## UPF0231 protein YacL (yacL) in Escherichia coli

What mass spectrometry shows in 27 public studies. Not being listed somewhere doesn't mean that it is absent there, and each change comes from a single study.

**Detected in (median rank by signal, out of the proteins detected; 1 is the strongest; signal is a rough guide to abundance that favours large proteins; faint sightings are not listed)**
biofilm: no. 1100 of 2400 (1 study)
cultured cells (Escherichia coli with Escherichia virus T7): no. 1200 of 2700 (1 study)
cultured cells: no. 1200 of 2100 (19 studies, middle half 1000 to 1400)
cultured cells (Escherichia coli with Escherichia phage hildybeyeler): no. 1500 of 2400 (1 study)

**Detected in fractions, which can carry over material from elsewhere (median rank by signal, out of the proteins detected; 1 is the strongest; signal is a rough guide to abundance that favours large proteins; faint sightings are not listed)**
cultured cells, soluble high molecular weight fraction: no. 410 of 1800 (1 study)

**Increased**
editing-deficient IleRS vs wild-type IleRS, both with clpB deletion and norvaline added, in Escherichia coli K-12 cells: 1.7-fold (n=4)
norvaline added vs no addition, editing-deficient IleRS with clpB deletion, in Escherichia coli K-12 cells: 1.6-fold (n=4)
valine added vs no addition, editing-deficient IleRS, in Escherichia coli K-12 cells: 1.6-fold (n=4)
norvaline added vs no addition, editing-deficient IleRS, in Escherichia coli K-12 cells: 1.7-fold (n=4)
human serum vs RPMI medium, 2 h, in Escherichia coli clinical strain B36 cells: 2.4-fold (n=6)
human serum vs RPMI medium, 2 h, in Escherichia coli clinical strain MS14384 cells: 2.2-fold (n=6)

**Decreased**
aerobic vs anaerobic growth, wild type, in Escherichia coli K-12 MG1655 cells grown in MOPS glucose minimal medium: 6.8-fold (n=3)
5x rnpA49 amplification vs rnpA49 parent, both at 40 C, in Escherichia coli K-12 MG1655 cultures: 1.7-fold (n=2)

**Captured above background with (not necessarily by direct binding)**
RpoC-3xFLAG pull-down vs no-FLAG control pull-down, in anti-FLAG pull-downs from formaldehyde-crosslinked Escherichia coli MG1655 cultures: 70-fold (n=3)